== BT_2165 (Two-component system response regulator) in Bacteroides thetaiotaomicron ==

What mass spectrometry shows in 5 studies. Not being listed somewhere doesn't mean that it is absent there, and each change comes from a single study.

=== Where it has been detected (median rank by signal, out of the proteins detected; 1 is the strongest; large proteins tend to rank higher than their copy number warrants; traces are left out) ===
cultured cells (Bacteroides thetaiotaomicron with Agathobacter rectalis) — no. 20 of 2000 (1 study)
cultured cells — no. 48 of 1900 (4 studies, 29 to 320)

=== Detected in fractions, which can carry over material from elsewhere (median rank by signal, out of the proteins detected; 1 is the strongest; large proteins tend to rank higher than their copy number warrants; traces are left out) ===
cultured cells, membranes — no. 500 of 3200 (1 study)

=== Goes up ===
BT1221 (G6PDH) deletion vs wild type [whole cells of Bacteroides thetaiotaomicron VPI-5482]: 1.5-fold (n=6)